== Protein composition of freshly isolated mouse hepatocyte suspensions [1-262 of 3930] ==

Liver cells were released from adult male C57BL/6NTac mice by two-step collagenase perfusion, and the suspension was collected immediately, without culture, for label-free data-independent mass spectrometry. This captures hepatocytes after isolation but before any adaptation to culture. Perfusion removes most extracellular matrix and blood, though some non-parenchymal cells remain in the suspension.

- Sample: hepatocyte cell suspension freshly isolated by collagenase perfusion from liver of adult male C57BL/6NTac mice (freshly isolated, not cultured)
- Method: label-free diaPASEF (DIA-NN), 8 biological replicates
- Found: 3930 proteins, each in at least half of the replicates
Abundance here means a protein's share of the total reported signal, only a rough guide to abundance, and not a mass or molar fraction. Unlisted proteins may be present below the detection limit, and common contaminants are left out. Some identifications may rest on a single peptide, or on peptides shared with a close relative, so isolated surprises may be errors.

- Mup18 (Major urinary protein 18) [1.3%]
- H1-4 (Histone H1.4) [1.2%]
- Pdia3 (Protein disulfide-isomerase A3) [1%]
- Rida (2-iminobutanoate/2-iminopropanoate deaminase) [0.92%]
- Fabp1 (Fatty acid-binding protein, liver) [0.85%]
- Prdx6 (Peroxiredoxin-6) [0.8%]
- P4hb (Protein disulfide-isomerase) [0.78%]
- Atp5pd (ATP synthase peripheral stalk subunit d, mitochondrial) [0.74%]
- Sod1 (Superoxide dismutase [Cu-Zn]) [0.74%]
- Pgrmc1 (Membrane-associated progesterone receptor component 1) [0.73%]
- Hspa9 (Stress-70 protein, mitochondrial) [0.72%]
- Pebp1 (Phosphatidylethanolamine-binding protein 1) [0.68%]
- Scp2 (Sterol carrier protein 2) [0.64%]
- Cps1 (Carbamoyl-phosphate synthase [ammonia], mitochondrial) [0.63%]
- H1-3 (Histone H1.3) [0.61%]
- Uqcrh (Cytochrome b-c1 complex subunit 6, mitochondrial) [0.55%]
- Hspe1 (10 kDa heat shock protein, mitochondrial) [0.54%]
- Rps28 (Small ribosomal subunit protein eS28) [0.54%]
- C1qbp (Complement component 1 Q subcomponent-binding protein, mitochondrial) [0.54%]
- Txn (Thioredoxin) [0.53%]
- Hspa5 (Endoplasmic reticulum chaperone BiP) [0.52%]
- Alb (Albumin) [0.52%]
- Ca3 (Carbonic anhydrase 3) [0.52%]
- Cyb5a (Cytochrome b5) [0.51%]
- Uqcrb (Cytochrome b-c1 complex subunit 7) [0.51%]
- Uqcrfs1 (Cytochrome b-c1 complex subunit Rieske, mitochondrial) [0.5%]
- Sec61b (Protein transport protein Sec61 subunit beta) [0.49%]
- Atp5pf (ATP synthase peripheral stalk subunit F6, mitochondrial) [0.48%]
- Krt8/Vim/Des/… (Keratin, type II cytoskeletal 8) [0.47%]
- Atp5f1d (ATP synthase F(1) complex subunit delta, mitochondrial) [0.46%]
- H2ac20/Hist2h2aa1 (Histone H2A type 2-C) [0.45%]
- Ppia (Peptidyl-prolyl cis-trans isomerase A) [0.45%]
- Tpm3/Tpm1/Tpm2 (Tropomyosin alpha-3 chain) [0.43%]
- Gstp1 (Glutathione S-transferase P 1) [0.43%]
- Nherf1 (Na(+)/H(+) exchange regulatory cofactor NHE-RF1) [0.42%]
- Prkcsh (Glucosidase 2 subunit beta) [0.42%]
- Eef1d (Elongation factor 1-delta) [0.42%]
- Calr (Calreticulin) [0.41%]
- Cox5a (Cytochrome c oxidase subunit 5A, mitochondrial) [0.41%]
- Ssr1 (Translocon-associated protein subunit alpha) [0.41%]
- Glo1 (Lactoylglutathione lyase) [0.41%]
- Rps27a (Ubiquitin-ribosomal protein eS31 fusion protein) [0.39%]
- Mcfd2 (Multiple coagulation factor deficiency protein 2 homolog) [0.39%]
- Dbi (Acyl-CoA-binding protein) [0.38%]
- Rplp2 (Large ribosomal subunit protein P2) [0.38%]
- Ncl (Nucleolin) [0.37%]
- Hspd1 (60 kDa heat shock protein, mitochondrial) [0.37%]
- Rps21 (Small ribosomal subunit protein eS21) [0.36%]
- Ndrg2 (Protein NDRG2) [0.36%]
- Txndc5 (Thioredoxin domain-containing protein 5) [0.36%]
- Ndufa7 (NADH dehydrogenase [ubiquinone] 1 alpha subcomplex subunit 7) [0.35%]
- Ndufv3 (NADH dehydrogenase [ubiquinone] flavoprotein 3, mitochondrial) [0.35%]
- Cox5b (Cytochrome c oxidase subunit 5B, mitochondrial) [0.35%]
- Ndufs8 (NADH dehydrogenase [ubiquinone] iron-sulfur protein 8, mitochondrial) [0.35%]
- Rps19 (Small ribosomal subunit protein eS19) [0.35%]
- Krt18 (Keratin, type I cytoskeletal 18) [0.34%]
- Myl6/Myl6b (Myosin light polypeptide 6) [0.34%]
- Actb/Actg1/Actg2 (Actin, cytoplasmic 1) [0.33%]
- Pdia6 (Protein disulfide-isomerase A6) [0.33%]
- Fdx1 (Adrenodoxin, mitochondrial) [0.32%]
- Cnpy2 (Protein canopy homolog 2) [0.32%]
- Arg1 (Arginase-1) [0.31%]
- Tubb4b (Tubulin beta-4B chain) [0.31%]
- Sdhb (Succinate dehydrogenase [ubiquinone] iron-sulfur subunit, mitochondrial) [0.31%]
- Scarb2 (Lysosome membrane protein 2) [0.3%]
- Hbb-b1/Hbb-y (Hemoglobin subunit beta-1) [0.29%]
- Acaa2 (3-ketoacyl-CoA thiolase, mitochondrial) [0.29%]
- Ak3 (GTP:AMP phosphotransferase AK3, mitochondrial) [0.28%]
- Rps25 (Small ribosomal subunit protein eS25) [0.28%]
- Mdh1 (Malate dehydrogenase, cytoplasmic) [0.27%]
- Gapdh (Glyceraldehyde-3-phosphate dehydrogenase) [0.27%]
- Ttc36 (Tetratricopeptide repeat protein 36) [0.27%]
- Canx (Calnexin) [0.26%]
- Hsp90b1/Hsp90ab1 (Endoplasmin) [0.26%]
- Hnrnpa2b1 (Heterogeneous nuclear ribonucleoproteins A2/B1) [0.26%]
- Mup2 (Major urinary protein 2) [0.26%]
- Bhmt (Betaine--homocysteine S-methyltransferase 1) [0.26%]
- Atp5f1a (ATP synthase F(1) complex subunit alpha, mitochondrial) [0.26%]
- Mif (Macrophage migration inhibitory factor) [0.25%]
- Hspa8 (Heat shock cognate 71 kDa protein) [0.25%]
- Anp32a (Acidic leucine-rich nuclear phosphoprotein 32 family member A) [0.25%]
- Lrrc59 (Leucine-rich repeat-containing protein 59) [0.25%]
- Timm13 (Mitochondrial import inner membrane translocase subunit Tim13) [0.25%]
- Aftph (Aftiphilin) [0.24%]
- Cox6b1 (Cytochrome c oxidase subunit 6B1) [0.24%]
- Cyb5b (Cytochrome b5 type B) [0.24%]
- Adh1 (Alcohol dehydrogenase 1) [0.24%]
- Ctsb (Cathepsin B) [0.24%]
- Atox1 (Copper transport protein ATOX1) [0.23%]
- Manf (Mesencephalic astrocyte-derived neurotrophic factor) [0.23%]
- Bsg (Basigin) [0.23%]
- Apoe (Apolipoprotein E) [0.23%]
- Sptan1 (Spectrin alpha chain, non-erythrocytic 1) [0.23%]
- Mrpl12 (Large ribosomal subunit protein bL12m) [0.23%]
- Myl12b/Myl9 (Myosin regulatory light chain 12B) [0.22%]
- Mup3 (Major urinary protein 3) [0.22%]
- Ndufab1 (Acyl carrier protein, mitochondrial) [0.22%]
- Atp5f1b (ATP synthase F(1) complex catalytic subunit beta, mitochondrial) [0.22%]
- Ak2 (Adenylate kinase 2, mitochondrial) [0.22%]
- Hint1 (Adenosine 5'-monophosphoramidase HINT1) [0.22%]
- Txn2 (Thioredoxin, mitochondrial) [0.22%]
- Ywhaz (14-3-3 protein zeta/delta) [0.22%]
- Tpi1 (Triosephosphate isomerase) [0.22%]
- Rplp1 (Large ribosomal subunit protein P1) [0.21%]
- Timm8a1 (Mitochondrial import inner membrane translocase subunit Tim8 A) [0.21%]
- Erh (Enhancer of rudimentary homolog) [0.21%]
- Mup1/Mup2 (Major urinary protein 1) [0.21%]
- Ybx1 (Y-box-binding protein 1) [0.21%]
- Hspa2/Hspa8 (Heat shock-related 70 kDa protein 2) [0.21%]
- Ctsz (Cathepsin Z) [0.2%]
- Clta (Clathrin light chain A) [0.2%]
- Hebp1 (Heme-binding protein 1) [0.2%]
- Psap (Prosaposin) [0.2%]
- Creld2 (Protein disulfide isomerase Creld2) [0.2%]
- Selenbp2 (Selenium-binding protein 2) [0.2%]
- Atp5po (ATP synthase peripheral stalk subunit OSCP, mitochondrial) [0.2%]
- Gpx1 (Glutathione peroxidase 1) [0.2%]
- Ptma (Prothymosin alpha) [0.2%]
- Nudt7 (Peroxisomal coenzyme A diphosphatase NUDT7) [0.2%]
- Eef1b/Eef1d (Elongation factor 1-beta) [0.19%]
- Gsta3 (Glutathione S-transferase A3) [0.19%]
- Nfu1 (NFU1 iron-sulfur cluster scaffold homolog, mitochondrial) [0.19%]
- Park7 (Parkinson disease protein 7 homolog) [0.19%]
- Nucb1 (Nucleobindin-1) [0.19%]
- Aldh2 (Aldehyde dehydrogenase, mitochondrial) [0.19%]
- Glrx5 (Glutaredoxin-related protein 5, mitochondrial) [0.18%]
- Psme1 (Proteasome activator complex subunit 1) [0.18%]
- Ddt (D-dopachrome decarboxylase) [0.18%]
- Cox4i1 (Cytochrome c oxidase subunit 4 isoform 1, mitochondrial) [0.18%]
- Mtdh (Protein LYRIC) [0.18%]
- Idh1 (Isocitrate dehydrogenase [NADP] cytoplasmic) [0.18%]
- Rrbp1 (Ribosome-binding protein 1) [0.18%]
- Aldob (Fructose-bisphosphate aldolase B) [0.18%]
- Sord (Sorbitol dehydrogenase) [0.18%]
- Gstm1 (Glutathione S-transferase Mu 1) [0.18%]
- Hba (Hemoglobin subunit alpha) [0.17%]
- Fbp1 (Fructose-1,6-bisphosphatase 1) [0.17%]
- Prdx1 (Peroxiredoxin-1) [0.17%]
- Calm1/Calm2/Calm3 (Calmodulin-1) [0.17%]
- Npm1 (Nucleophosmin) [0.17%]
- Fau (Ubiquitin-like FUBI-ribosomal protein eS30 fusion protein) [0.17%]
- Ndufv2 (NADH dehydrogenase [ubiquinone] flavoprotein 2, mitochondrial) [0.17%]
- H2bc14/H2bc9/H2bc18/… (Histone H2B type 1-M) [0.17%]
- H1-0 (Histone H1.0) [0.17%]
- Stip1 (Stress-induced-phosphoprotein 1) [0.16%]
- Serbp1 (SERPINE1 mRNA-binding protein 1) [0.16%]
- Os9 (Protein OS-9) [0.16%]
- Ttr (Transthyretin) [0.16%]
- Cmpk1 (UMP-CMP kinase) [0.16%]
- Cuta (Protein CutA) [0.15%]
- Asgr1 (Asialoglycoprotein receptor 1) [0.15%]
- Anxa5 (Annexin A5) [0.15%]
- Ahcy (Adenosylhomocysteinase) [0.15%]
- Atp5me (ATP synthase F(0) complex subunit e, mitochondrial) [0.15%]
- Anxa6 (Annexin A6) [0.15%]
- Chchd3 (MICOS complex subunit Mic19) [0.15%]
- Lipa (Lysosomal acid lipase/cholesteryl ester hydrolase) [0.15%]
- Prdx4 (Peroxiredoxin-4) [0.15%]
- Serpina1a (Alpha-1-antitrypsin 1-1) [0.15%]
- Ube2l3 (Ubiquitin-conjugating enzyme E2 L3) [0.14%]
- Eef1a1 (Elongation factor 1-alpha 1) [0.14%]
- Eif4h (Eukaryotic translation initiation factor 4H) [0.14%]
- Snrnp70 (U1 small nuclear ribonucleoprotein 70 kDa) [0.14%]
- Ddah1 (N(G),N(G)-dimethylarginine dimethylaminohydrolase 1) [0.14%]
- Hnrnpk (Heterogeneous nuclear ribonucleoprotein K) [0.14%]
- Cat (Catalase) [0.14%]
- Ces3a/Ces3b (Carboxylesterase 3A) [0.14%]
- Hnrnpab (Heterogeneous nuclear ribonucleoprotein A/B) [0.14%]
- Hmgcs2 (Hydroxymethylglutaryl-CoA synthase, mitochondrial) [0.14%]
- Cycs (Cytochrome c, somatic) [0.14%]
- Cttn (Src substrate cortactin) [0.14%]
- Ethe1 (Persulfide dioxygenase ETHE1, mitochondrial) [0.14%]
- Ptges3 (Prostaglandin E synthase 3) [0.14%]
- Fus (RNA-binding protein FUS) [0.14%]
- Coq9 (Ubiquinone biosynthesis protein COQ9, mitochondrial) [0.13%]
- Eif3j1 (Eukaryotic translation initiation factor 3 subunit J-A) [0.13%]
- Set (Protein SET) [0.13%]
- Psmc3 (26S proteasome regulatory subunit 6A) [0.13%]
- Lrpap1 (Alpha-2-macroglobulin receptor-associated protein) [0.13%]
- Prdx5 (Peroxiredoxin-5, mitochondrial) [0.13%]
- Ndufs6 (NADH dehydrogenase [ubiquinone] iron-sulfur protein 6, mitochondrial) [0.13%]
- Eif4b (Eukaryotic translation initiation factor 4B) [0.13%]
- Apoa1 (Apolipoprotein A-I) [0.12%]
- Erp44 (Endoplasmic reticulum resident protein 44) [0.12%]
- Cox7a2 (Cytochrome c oxidase subunit 7A2, mitochondrial) [0.12%]
- Tpt1 (Translationally-controlled tumor protein) [0.12%]
- Gorasp2 (Golgi reassembly-stacking protein 2) [0.12%]
- Pgk1 (Phosphoglycerate kinase 1) [0.12%]
- Fabp5 (Fatty acid-binding protein 5) [0.12%]
- Vapb/Vapa (Vesicle-associated membrane protein-associated protein B) [0.12%]
- Caprin1 (Caprin-1) [0.12%]
- Pnpo (Pyridoxine-5'-phosphate oxidase) [0.12%]
- Urad (2-oxo-4-hydroxy-4-carboxy-5-ureidoimidazoline decarboxylase) [0.12%]
- Coq8a (Atypical kinase COQ8A, mitochondrial) [0.12%]
- Rad23b (UV excision repair protein RAD23 homolog B) [0.12%]
- Lamp2 (Lysosome-associated membrane glycoprotein 2) [0.12%]
- Haao (3-hydroxyanthranilate 3,4-dioxygenase) [0.11%]
- Pdcd5 (Programmed cell death protein 5) [0.11%]
- H4c1 (Histone H4) [0.11%]
- Acbd5 (Acyl-CoA-binding domain-containing protein 5) [0.11%]
- Chp1 (Calcineurin B homologous protein 1) [0.11%]
- Ass1 (Argininosuccinate synthase) [0.11%]
- Hsp90ab1 (Heat shock protein HSP 90-beta) [0.11%]
- Itgb1 (Integrin beta-1) [0.11%]
- Cyc1 (Cytochrome c1, heme protein, mitochondrial) [0.11%]
- Calu (Calumenin) [0.11%]
- Uqcrc1 (Cytochrome b-c1 complex subunit 1, mitochondrial) [0.11%]
- Mgst1 (Microsomal glutathione S-transferase 1) [0.11%]
- Eif5a (Eukaryotic translation initiation factor 5A-1) [0.11%]
- Cox6a1 (Cytochrome c oxidase subunit 6A1, mitochondrial) [0.11%]
- Ndufa4 (Cytochrome c oxidase subunit NDUFA4) [0.11%]
- Serpina1d (Alpha-1-antitrypsin 1-4) [0.11%]
- Inmt (Indolethylamine N-methyltransferase) [0.11%]
- Tpm1 (Tropomyosin alpha-1 chain) [0.1%]
- Etfa (Electron transfer flavoprotein subunit alpha, mitochondrial) [0.1%]
- H2-K1 (H-2 class I histocompatibility antigen, K-B alpha chain) [0.1%]
- Kgd4 (Alpha-ketoglutarate dehydrogenase component 4) [0.1%]
- Atp6v1g1 (V-type proton ATPase subunit G 1) [0.1%]
- Mup17/Mup1/Mup2 (Major urinary protein 17) [0.1%]
- Hmgb1 (High mobility group protein B1) [0.1%]
- Ufm1 (Ubiquitin-fold modifier 1) [0.1%]
- Pafah1b2 (Platelet-activating factor acetylhydrolase IB subunit alpha2) [0.1%]
- Sarnp (SAP domain-containing ribonucleoprotein) [0.1%]
- Ubqln1 (Ubiquilin-1) [0.1%]
- Tmpo (Lamina-associated polypeptide 2, isoforms beta/delta/epsilon/gamma) [0.099%]
- Gfer (FAD-linked sulfhydryl oxidase ALR) [0.098%]
- Mup20 (Major urinary protein 20) [0.097%]
- Jchain (Immunoglobulin J chain) [0.097%]
- Tpd52l2 (Tumor protein D54) [0.096%]
- Cltb (Clathrin light chain B) [0.096%]
- Mavs (Mitochondrial antiviral-signaling protein) [0.096%]
- Ceacam1 (Cell adhesion molecule CEACAM1) [0.096%]
- Plin3 (Perilipin-3) [0.095%]
- Nap1l1 (Nucleosome assembly protein 1-like 1) [0.094%]
- Mat1a (S-adenosylmethionine synthase isoform type-1) [0.094%]
- Edf1 (Endothelial differentiation-related factor 1) [0.093%]
- Aldh1a1 (Aldehyde dehydrogenase 1A1) [0.093%]
- Vcp (Transitional endoplasmic reticulum ATPase) [0.093%]
- St13 (Hsc70-interacting protein) [0.092%]
- Lasp1 (LIM and SH3 domain protein 1) [0.091%]
- Hibadh (3-hydroxyisobutyrate dehydrogenase, mitochondrial) [0.091%]
- Pym1 (Partner of Y14 and mago) [0.091%]
- Pex14 (Peroxisomal membrane protein PEX14) [0.09%]
- Vim (Vimentin) [0.09%]
- Rgn (Regucalcin) [0.09%]
- Q91V76 (Ester hydrolase C11orf54 homolog) [0.09%]
- Rps15 (Small ribosomal subunit protein uS19) [0.089%]
- Got2 (Aspartate aminotransferase, mitochondrial) [0.089%]
- Dctn2 (Dynactin subunit 2) [0.088%]
- Eno1 (Alpha-enolase) [0.088%]
- Pcbd1 (Pterin-4-alpha-carbinolamine dehydratase) [0.088%]
- Lmnb2 (Lamin-B2) [0.087%]
- Ccdc124 (Coiled-coil domain-containing protein 124) [0.086%]
- Tubb5 (Tubulin beta-5 chain) [0.086%]
- Srsf1 (Serine/arginine-rich splicing factor 1) [0.085%]
- Glud1 (Glutamate dehydrogenase 1, mitochondrial) [0.085%]
- Scpep1 (Retinoid-inducible serine carboxypeptidase) [0.085%]
- Cast (Calpastatin) [0.084%]
- Myl1 (Myosin light chain 1/3, skeletal muscle isoform) [0.084%]
- Etfb (Electron transfer flavoprotein subunit beta) [0.084%]
- Rps12 (Small ribosomal subunit protein eS12) [0.083%]
- Ces2a (Pyrethroid hydrolase Ces2a) [0.083%]

A major urinary protein ranks first, and liver fatty acid-binding protein, CPS1 and many mitochondrial respiratory-chain subunits are also near the top, which is typical of hepatocytes. ER folding and secretory proteins such as PDIA3, P4HB, BiP, calreticulin and SEC61B are also prominent, in keeping with the high secretory load of these cells.